Cricetulus griseus I79_025070 (S-(hydroxymethyl)glutathione dehydrogenase) [G3IMD1]

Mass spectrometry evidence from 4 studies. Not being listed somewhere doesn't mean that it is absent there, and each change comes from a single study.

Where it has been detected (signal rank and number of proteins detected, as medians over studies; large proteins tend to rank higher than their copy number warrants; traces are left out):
- CHO-K1 cells	#360 of 4400 (3 studies, 310 to 540)
- CHO-K1GS cells	#1500 of 4700 (1 study)

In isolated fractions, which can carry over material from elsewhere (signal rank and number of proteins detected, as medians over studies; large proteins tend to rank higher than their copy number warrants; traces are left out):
- CHO cells, culture medium	#110 of 1400 (1 study)

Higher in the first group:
- stationary phase (168 h) vs exponential growth phase (96 h), in non-antibody-producing CHO-K1GS cells grown in shake-flask culture: 1.6× (n=4)